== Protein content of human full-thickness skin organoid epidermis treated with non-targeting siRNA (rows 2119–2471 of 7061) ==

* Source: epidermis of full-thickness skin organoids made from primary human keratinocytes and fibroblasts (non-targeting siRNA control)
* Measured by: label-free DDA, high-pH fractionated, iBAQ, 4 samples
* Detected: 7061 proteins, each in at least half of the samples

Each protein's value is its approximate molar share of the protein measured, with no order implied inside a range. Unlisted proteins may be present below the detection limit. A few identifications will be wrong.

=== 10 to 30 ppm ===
gene	accession	protein
AACS	Q86V21	Acetoacetyl-CoA synthetase
AASDHPPT	Q9NRN7	L-aminoadipate-semialdehyde dehydrogenase-phosphopantetheinyl transferase
ABCF3	Q9NUQ8	ATP-binding cassette sub-family F member 3
ABHD10	Q9NUJ1	Palmitoyl-protein thioesterase ABHD10, mitochondrial
ABHD12	Q8N2K0	Lysophosphatidylserine lipase ABHD12
ACACA	Q13085	Acetyl-CoA carboxylase 1
ACADSB	P45954	Short/branched chain specific acyl-CoA dehydrogenase, mitochondrial
ACIN1	Q9UKV3	Apoptotic chromatin condensation inducer in the nucleus
ACSS2	Q9NR19	Acetyl-coenzyme A synthetase, cytoplasmic
ADAR	P55265	Double-stranded RNA-specific adenosine deaminase
ADD1	P35611	Alpha-adducin
ADD3	Q9UEY8	Gamma-adducin
ADPGK	Q9BRR6	ADP-dependent glucokinase
AFG3L2	Q9Y4W6	Mitochondrial inner membrane m-AAA protease component AFG3L2
AIP	O00170	AH receptor-interacting protein
AKR1D1	P51857	Aldo-keto reductase family 1 member D1
AKT1	P31749	RAC-alpha serine/threonine-protein kinase
AKT1S1	Q96B36	Proline-rich AKT1 substrate 1
ALDH16A1	Q8IZ83	Aldehyde dehydrogenase family 16 member A1
ALG2	Q9H553	Alpha-1,3/1,6-mannosyltransferase ALG2
ALG5	Q9Y673	Dolichyl-phosphate beta-glucosyltransferase
ANP32E	Q9BTT0	Acidic leucine-rich nuclear phosphoprotein 32 family member E
AP2B1	P63010	AP-2 complex subunit beta
API5	Q9BZZ5	Apoptosis inhibitor 5
ARHGEF1	Q92888	Rho guanine nucleotide exchange factor 1
ARL2	P36404	ADP-ribosylation factor-like protein 2
ARLN	Q8WVX3	Sarcoplasmic/endoplasmic reticulum calcium ATPase regulator ARLN
ARMC1	Q9NVT9	Armadillo repeat-containing protein 1
ARPP19	P56211	cAMP-regulated phosphoprotein 19
ASCC1	Q8N9N2	Activating signal cointegrator 1 complex subunit 1
ASL	P04424	Argininosuccinate lyase
ATP13A1	Q9HD20	Endoplasmic reticulum transmembrane helix translocase
ATP5IF1	Q9UII2	ATPase inhibitor, mitochondrial
ATXN10	Q9UBB4	Ataxin-10
ATXN3	P54252	Ataxin-3
BACC1	Q8IXM2	BPTF-associated chromatin complex component 1
BCKDHB	P21953	2-oxoisovalerate dehydrogenase subunit beta, mitochondrial
BDH2	Q9BUT1	Dehydrogenase/reductase SDR family member 6
BLMH	Q13867	Bleomycin hydrolase
C11orf98	E9PRG8	Uncharacterized protein C11orf98
CARS1	P49589	Cysteine--tRNA ligase, cytoplasmic
CASP6	P55212	Caspase-6
CBFB	Q13951	Core-binding factor subunit beta
Cbx5	Q61686	Chromobox protein homolog 5
CCDC22	O60826	Coiled-coil domain-containing protein 22
CCS	O14618	Copper chaperone for superoxide dismutase
CD109	Q6YHK3	CD109 antigen
CD151	P48509	CD151 antigen
CD2AP	Q9Y5K6	CD2-associated protein
CDC5L	Q99459	Cell division cycle 5-like protein
CDKN2A	P42771	Cyclin-dependent kinase inhibitor 2A
CEPT1	Q9Y6K0	Choline/ethanolaminephosphotransferase 1
CETN2	P41208	Centrin-2
CHMP2B	Q9UQN3	Charged multivesicular body protein 2b
CHORDC1	Q9UHD1	Cysteine and histidine-rich domain-containing protein 1
CHTOP	Q9Y3Y2	Chromatin target of PRMT1 protein
CKAP5	Q14008	Cytoskeleton-associated protein 5
CLDN7	O95471	Claudin-7
CLPTM1	O96005	Putative lipid scramblase CLPTM1
CLUH	O75153	Clustered mitochondria protein homolog
CMC1	Q7Z7K0	COX assembly mitochondrial protein homolog
CMTM6	Q9NX76	CKLF-like MARVEL transmembrane domain-containing protein 6
CNOT9	Q92600	CCR4-NOT transcription complex subunit 9
COPG2	Q9UBF2	Coatomer subunit gamma-2
CRADD	P78560	Death domain-containing protein CRADD
CROCC	Q5TZA2	Rootletin
CROT	Q9UKG9	Peroxisomal carnitine O-octanoyltransferase
CRYL1	Q9Y2S2	Lambda-crystallin homolog
CSNK1D	P48730	Casein kinase I isoform delta
CSRP2	Q16527	Cysteine and glycine-rich protein 2
CTSA	P10619	Lysosomal protective protein
CWC15	Q9P013	Spliceosome-associated protein CWC15 homolog
CXADR	P78310	Coxsackievirus and adenovirus receptor
DARS2	Q6PI48	Aspartate--tRNA ligase, mitochondrial
DCAF7	P61962	DDB1- and CUL4-associated factor 7
DCTN6	O00399	Dynactin subunit 6
DDX42	Q86XP3	ATP-dependent RNA helicase DDX42
DDX46	Q7L014	Probable ATP-dependent RNA helicase DDX46
DEGS1	O15121	Sphingolipid delta(4)-desaturase DES1
DEK	P35659	Protein DEK
DNAJC3	Q13217	DnaJ homolog subfamily C member 3
DPP7	Q9UHL4	Dipeptidyl peptidase 2
DYNC1LI1	Q9Y6G9	Cytoplasmic dynein 1 light intermediate chain 1
ECI2	O75521	Enoyl-CoA delta isomerase 2
EIF2B5	Q13144	Translation initiation factor eIF2B subunit epsilon
EMC2	Q15006	ER membrane protein complex subunit 2
EMC8	O43402	ER membrane protein complex subunit 8
ERGIC3	Q9Y282	Endoplasmic reticulum-Golgi intermediate compartment protein 3
EWSR1	Q01844	RNA-binding protein EWS
EXOC5	O00471	Exocyst complex component 5
EXOC8	Q8IYI6	Exocyst complex component 8
EXOSC4	Q9NPD3	Exosome complex component RRP41
FAH	P16930	Fumarylacetoacetase
FAM120A	Q9NZB2	Constitutive coactivator of PPAR-gamma-like protein 1
FAM136A	Q96C01	Protein FAM136A
FAM83B	Q5T0W9	Protein FAM83B
FBLL1	A6NHQ2	RNA 2'-O-methyltransferase FBLL1
FERMT1	Q9BQL6	Fermitin family homolog 1
FKBP8	Q14318	Peptidyl-prolyl cis-trans isomerase FKBP8
FKBP9	O95302	Peptidyl-prolyl cis-trans isomerase FKBP9
FLAD1	Q8NFF5	FAD synthase
FLG2	Q5D862	Filaggrin-2
FNTB	P49356	Protein farnesyltransferase subunit beta
G3BP2	Q9UN86	Ras GTPase-activating protein-binding protein 2
GAK	O14976	Cyclin-G-associated kinase
GAN	Q9H2C0	Gigaxonin
GAPVD1	Q14C86	GTPase-activating protein and VPS9 domain-containing protein 1
GCLM	P48507	Glutamate--cysteine ligase regulatory subunit
GFPT1	Q06210	Glutamine--fructose-6-phosphate aminotransferase [isomerizing] 1
GID8	Q9NWU2	Glucose-induced degradation protein 8 homolog
GLG1	Q92896	Golgi apparatus protein 1
GLRX5	Q86SX6	Glutaredoxin-related protein 5, mitochondrial
GMDS	O60547	GDP-mannose 4,6 dehydratase
GMPR2	Q9P2T1	GMP reductase 2
GMPS	P49915	GMP synthase [glutamine-hydrolyzing]
GNL1	P36915	Guanine nucleotide-binding protein-like 1
GOLGA7	Q7Z5G4	Golgin subfamily A member 7
GPT2	Q8TD30	Alanine aminotransferase 2
GPX4	P36969	Phospholipid hydroperoxide glutathione peroxidase GPX4
GSTM1	P09488	Glutathione S-transferase Mu 1
GSTT1	P30711	Glutathione S-transferase theta-1
GTF2F1	P35269	General transcription factor IIF subunit 1
GTF2I	P78347	General transcription factor II-I
H1-3	P16402	Histone H1.3
HCCS	P53701	Holocytochrome c-type synthase
HERC4	Q5GLZ8	Probable E3 ubiquitin-protein ligase HERC4
HIP1R	O75146	Huntingtin-interacting protein 1-related protein
HMGB3	O15347	High mobility group protein B3
HS1BP3	Q53T59	HCLS1-binding protein 3
HTRA2	O43464	Serine protease HTRA2, mitochondrial
IFIT5	Q13325	Interferon-induced protein with tetratricopeptide repeats 5
IGBP1	P78318	Immunoglobulin-binding protein 1
ILK	Q13418	Scaffold protein ILK
IPO4	Q8TEX9	Importin-4
IRGQ	Q8WZA9	Immunity-related GTPase family Q protein
ITPKC	Q96DU7	Inositol-trisphosphate 3-kinase C
ITPR3	Q14573	Inositol 1,4,5-trisphosphate-gated calcium channel ITPR3
KEAP1	Q14145	Kelch-like ECH-associated protein 1
KPNA2	P52292	Importin subunit alpha-1
KRAS	P01116	GTPase KRas
KRR1	Q13601	KRR1 small subunit processome component homolog
KRT31	A5A6M5	Keratin, type I cuticular Ha1
KXD1	Q9BQD3	KxDL motif-containing protein 1
LACTB2	Q53H82	Endoribonuclease LACTB2
LAMA3	Q16787	Laminin subunit alpha-3
LAMC2	Q13753	Laminin subunit gamma-2
LIMK2	P53671	LIM domain kinase 2
LLGL2	Q6P1M3	LLGL scribble cell polarity complex component 2
LPCAT2	Q7L5N7	Lysophosphatidylcholine acyltransferase 2
LRG1	P02750	Leucine-rich alpha-2-glycoprotein
LRRC40	Q9H9A6	Leucine-rich repeat-containing protein 40
LRRC57	Q8N9N7	Leucine-rich repeat-containing protein 57
MAPK15	Q8TD08	Mitogen-activated protein kinase 15
MAPKAPK2	P49137	MAP kinase-activated protein kinase 2
MAPRE3	Q9UPY8	Microtubule-associated protein RP/EB family member 3
MARK2	Q7KZI7	Serine/threonine-protein kinase MARK2
MGAT1	P26572	Alpha-1,3-mannosyl-glycoprotein 2-beta-N-acetylglucosaminyltransferase
MGMT	P16455	Methylated-DNA--protein-cysteine methyltransferase
MIX23	Q4VC31	Protein MIX23
MMUT	P22033	Methylmalonyl-CoA mutase, mitochondrial
MOB4	Q9Y3A3	MOB-like protein phocein
MPZL2	O60487	Myelin protein zero-like protein 2
MRPL1	Q9BYD6	Large ribosomal subunit protein uL1m
MRPL14	Q6P1L8	Large ribosomal subunit protein uL14m
MRPL16	Q9NX20	Large ribosomal subunit protein uL16m
MRPL38	Q96DV4	Large ribosomal subunit protein mL38
MRPL39	Q9NYK5	Large ribosomal subunit protein mL39
MRPL4	Q9BYD3	Large ribosomal subunit protein uL4m
MRPL43	Q8N983	Large ribosomal subunit protein mL43
MRPL57	Q9BQC6	Large ribosomal subunit protein mL63
MRPL58	Q14197	Large ribosomal subunit protein mL62
MRPS14	O60783	Small ribosomal subunit protein uS14m
MRPS16	Q9Y3D3	Small ribosomal subunit protein bS16m
MRPS2	Q9Y399	Small ribosomal subunit protein uS2m
MRPS21	P82921	Small ribosomal subunit protein bS21m
MRPS28	Q9Y2Q9	Small ribosomal subunit protein bS1m
MRPS31	Q92665	Small ribosomal subunit protein mS31
MRRF	Q96E11	Ribosome-recycling factor, mitochondrial
MRTO4	Q9UKD2	mRNA turnover protein 4 homolog
MSMO1	Q15800	Methylsterol monooxygenase 1
MTCH1	Q9NZJ7	Mitochondrial carrier homolog 1
MYBBP1A	Q9BQG0	Myb-binding protein 1A
NAE1	Q13564	NEDD8-activating enzyme E1 regulatory subunit
NASP	P49321	Nuclear autoantigenic sperm protein
NAT10	Q9H0A0	RNA cytidine acetyltransferase
NDUFAF2	Q8N183	NADH dehydrogenase [ubiquinone] 1 alpha subcomplex assembly factor 2
NDUFB11	Q9NX14	NADH dehydrogenase [ubiquinone] 1 beta subcomplex subunit 11, mitochondrial
NDUFB6	O95139	NADH dehydrogenase [ubiquinone] 1 beta subcomplex subunit 6
NDUFS7	O75251	NADH dehydrogenase [ubiquinone] iron-sulfur protein 7, mitochondrial
NFS1	Q9Y697	Cysteine desulfurase
NHSL3	Q9P206	NHS-like protein 3
NIF3L1	Q9GZT8	NIF3-like protein 1
NIPSNAP2	O75323	Protein NipSnap homolog 2
NLN	Q9BYT8	Neurolysin, mitochondrial
NLRP10	Q86W26	NACHT, LRR and PYD domains-containing protein 10
NMRK1	Q9NWW6	Nicotinamide riboside kinase 1
NRDC	O43847	Nardilysin
NUP133	Q8WUM0	Nuclear pore complex protein Nup133
NUP62	P37198	Nuclear pore glycoprotein p62
OGA	O60502	Protein O-GlcNAcase
ORMDL2	Q53FV1	ORM1-like protein 2
OSBPL9	Q96SU4	Oxysterol-binding protein-related protein 9
PABPN1	Q86U42	Polyadenylate-binding protein 2
PALMD	Q9NP74	Palmdelphin
PDLIM2	Q96JY6	PDZ and LIM domain protein 2
PDZD11	Q5EBL8	PDZ domain-containing protein 11
PEX11B	O96011	Peroxisomal membrane protein 11B
PEX3	P56589	Peroxisomal biogenesis factor 3
PFKFB2	O60825	6-phosphofructo-2-kinase/fructose-2,6-bisphosphatase 2
PFKM	P08237	ATP-dependent 6-phosphofructokinase, muscle type
PGP	A6NDG6	Glycerol-3-phosphate phosphatase
PIGS	Q96S52	GPI-anchor transamidase component PIGS
PIN4	Q9Y237	Peptidyl-prolyl cis-trans isomerase NIMA-interacting 4
PKN2	Q16513	Serine/threonine-protein kinase N2
PKP2	Q99959	Plakophilin-2
PLGRKT	Q9HBL7	Plasminogen receptor (KT)
PNPT1	Q8TCS8	Polyribonucleotide nucleotidyltransferase 1, mitochondrial
POFUT1	Q9H488	GDP-fucose protein O-fucosyltransferase 1
PPIF	P30405	Peptidyl-prolyl cis-trans isomerase F, mitochondrial
PPM1F	P49593	Protein phosphatase 1F
PPP5C	P53041	Serine/threonine-protein phosphatase 5
PRCP	P42785	Lysosomal Pro-X carboxypeptidase
PRIM2	P49643	DNA primase large subunit
PRKCD	Q05655	Protein kinase C delta type
PROM2	Q8N271	Prominin-2
PRP4K	Q13523	Serine/threonine-protein kinase PRP4 homolog
PRPF40A	O75400	Pre-mRNA-processing factor 40 homolog A
PRPSAP2	O60256	Phosphoribosyl pyrophosphate synthase-associated protein 2
PRSS27	Q9BQR3	Serine protease 27
PRSS8	Q16651	Prostasin
PSMF1	Q92530	Proteasome inhibitor PI31 subunit
PSPC1	Q8WXF1	Paraspeckle component 1
PTPN1	P18031	Tyrosine-protein phosphatase non-receptor type 1
RAB12	Q6IQ22	Ras-related protein Rab-12
RAB31	Q13636	Ras-related protein Rab-31
RAB39A	Q14964	Ras-related protein Rab-39A
RAB3GAP1	Q15042	Rab3 GTPase-activating protein catalytic subunit
RAB3GAP2	Q9H2M9	Rab3 GTPase-activating protein non-catalytic subunit
RAB4A	P20338	Ras-related protein Rab-4A
RAP1A	P62834	Ras-related protein Rap-1A
RBBP7	Q16576	Histone-binding protein RBBP7
RBBP9	O75884	Serine hydrolase RBBP9
RELA	Q04206	Transcription factor p65
RELCH	Q9P260	RAB11-binding protein RELCH
REPS1	Q96D71	RalBP1-associated Eps domain-containing protein 1
RETSAT	Q6NUM9	All-trans-retinol 13,14-reductase
RHOT1	Q8IXI2	Mitochondrial Rho GTPase 1
RHOT2	Q8IXI1	Mitochondrial Rho GTPase 2
RIGI	O95786	Antiviral innate immune response receptor RIG-I
RIT1	Q92963	GTP-binding protein Rit1
RMDN3	Q96TC7	Regulator of microtubule dynamics protein 3
RNPS1	Q15287	RNA-binding protein with serine-rich domain 1
RPA2	P15927	Replication protein A 32 kDa subunit
RPF2	Q9H7B2	Ribosome production factor 2 homolog
RPP30	P78346	Ribonuclease P protein subunit p30
RPS6KA3	P51812	Ribosomal protein S6 kinase alpha-3
RRM1	P23921	Ribonucleoside-diphosphate reductase large subunit
RUFY1	Q96T51	RUN and FYVE domain-containing protein 1
SAA2	P0DJI9	Serum amyloid A-2 protein
SAE1	Q9UBE0	SUMO-activating enzyme subunit 1
SAFB	Q15424	Scaffold attachment factor B1
SAP18	O00422	Histone deacetylase complex subunit SAP18
SARS2	Q9NP81	Serine--tRNA ligase, mitochondrial
SCRN1	Q12765	Secernin-1
SCRN3	Q0VDG4	Secernin-3
SDCBP	O00560	Syntenin-1
SEC24A	O95486	Protein transport protein Sec24A
SEC24B	O95487	Protein transport protein Sec24B
SF1	Q15637	Splicing factor 1
SF3A1	Q15459	Splicing factor 3A subunit 1
SF3A2	Q15428	Splicing factor 3A subunit 2
SF3B5	Q9BWJ5	Splicing factor 3B subunit 5
SGSH	P51688	N-sulphoglucosamine sulphohydrolase
SHOC2	Q9UQ13	Leucine-rich repeat protein SHOC-2
SHPK	Q9UHJ6	Sedoheptulokinase
SIRT2	Q8IXJ6	NAD-dependent protein deacetylase sirtuin-2
SLC25A22	Q9H936	Mitochondrial glutamate carrier 1
SLC7A1	P30825	High affinity cationic amino acid transporter 1
SMAP	O00193	Small acidic protein
SMAP1	Q8IYB5	Stromal membrane-associated protein 1
SMARCE1	Q969G3	SWI/SNF-related matrix-associated actin-dependent regulator of chromatin subfamily E member 1
SMU1	Q2TAY7	WD40 repeat-containing protein SMU1
SPAG9	O60271	C-Jun-amino-terminal kinase-interacting protein 4
SPRYD4	Q8WW59	SPRY domain-containing protein 4
SPRYD7	Q5W111	SPRY domain-containing protein 7
SQSTM1	Q13501	Sequestosome-1
SRP19	P09132	Signal recognition particle 19 kDa protein
SRRT	Q9BXP5	Serrate RNA effector molecule homolog
Srsf5	Q09167	Serine/arginine-rich splicing factor 5
SS18	Q15532	Protein SSXT
SSRP1	Q08945	FACT complex subunit SSRP1
ST14	Q9Y5Y6	Suppressor of tumorigenicity 14 protein
STAMBP	O95630	STAM-binding protein
STRIP1	Q5VSL9	Striatin-interacting protein 1
STT3A	P46977	Dolichyl-diphosphooligosaccharide--protein glycosyltransferase subunit STT3A
STT3B	Q8TCJ2	Dolichyl-diphosphooligosaccharide--protein glycosyltransferase subunit STT3B
SUGT1	Q9Y2Z0	Protein SGT1 homolog
Sumo1	P63166	Small ubiquitin-related modifier 1
SVIL	O95425	Supervillin
SYTL1	Q8IYJ3	Synaptotagmin-like protein 1
TAB1	Q15750	TGF-beta-activated kinase 1 and MAP3K7-binding protein 1
TACO1	Q9BSH4	Translational activator of cytochrome c oxidase 1
TATDN1	Q6P1N9	Deoxyribonuclease TATDN1
TBC1D17	Q9HA65	TBC1 domain family member 17
TBL2	Q9Y4P3	Transducin beta-like protein 2
TCAF2	A6NFQ2	TRPM8 channel-associated factor 2
TFAM	Q00059	Transcription factor A, mitochondrial
THEM6	Q8WUY1	Protein THEM6
THOC3	Q96J01	THO complex subunit 3
THOP1	P52888	Thimet oligopeptidase
TIMM50	Q3ZCQ8	Mitochondrial import inner membrane translocase subunit TIM50
TIMM8B	Q9Y5J9	Mitochondrial import inner membrane translocase subunit Tim8 B
TJP1	Q07157	Tight junction protein 1
TMED1	Q13445	Transmembrane emp24 domain-containing protein 1
TMED3	Q9Y3Q3	Transmembrane emp24 domain-containing protein 3
TMEM50B	P56557	Transmembrane protein 50B
TMEM63A	O94886	Mechanosensitive cation channel TMEM63A
TMX3	Q96JJ7	Protein disulfide-isomerase TMX3
TOP1	P11387	DNA topoisomerase 1
TOR1AIP1	Q5JTV8	Torsin-1A-interacting protein 1
TP53RK	Q96S44	EKC/KEOPS complex subunit TP53RK
TPR	P12270	Nucleoprotein TPR
TRAPPC5	Q8IUR0	Trafficking protein particle complex subunit 5
TRIP10	Q15642	Cdc42-interacting protein 4
TRMT10C	Q7L0Y3	tRNA methyltransferase 10 homolog C
TRNT1	Q96Q11	CCA tRNA nucleotidyltransferase 1, mitochondrial
TTC9	Q92623	Tetratricopeptide repeat protein 9A
TUFT1	Q9NNX1	Tuftelin
TXNIP	Q9H3M7	Thioredoxin-interacting protein
UBE3A	Q05086	Ubiquitin-protein ligase E3A
UBR4	Q5T4S7	E3 ubiquitin-protein ligase UBR4
UBXN4	Q92575	UBX domain-containing protein 4
UBXN7	O94888	UBX domain-containing protein 7
UFSP2	Q9NUQ7	Ufm1-specific protease 2
UROD	P06132	Uroporphyrinogen decarboxylase
USP7	Q93009	Ubiquitin carboxyl-terminal hydrolase 7
UTP14A	Q9BVJ6	U3 small nucleolar RNA-associated protein 14 homolog A
VPS16	Q9H269	Vacuolar protein sorting-associated protein 16 homolog
VPS33B	Q9H267	Vacuolar protein sorting-associated protein 33B
VPS41	P49754	Vacuolar protein sorting-associated protein 41 homolog
VPS4A	Q9UN37	Vacuolar protein sorting-associated protein 4A
VPS51	Q9UID3	Vacuolar protein sorting-associated protein 51 homolog
VPS52	Q8N1B4	Vacuolar protein sorting-associated protein 52 homolog
VPS53	Q5VIR6	Vacuolar protein sorting-associated protein 53 homolog
VSIG10L	Q86VR7	V-set and immunoglobulin domain-containing protein 10-like
WBP2	Q969T9	WW domain-binding protein 2
WDR18	Q9BV38	WD repeat-containing protein 18
WDR82	Q6UXN9	WD repeat-containing protein 82
WFDC5	Q8TCV5	WAP four-disulfide core domain protein 5
XPO7	Q9UIA9	Exportin-7
XPOT	O43592	Exportin-T
YIF1A	O95070	Protein YIF1A
YOD1	Q5VVQ6	Ubiquitin thioesterase OTU1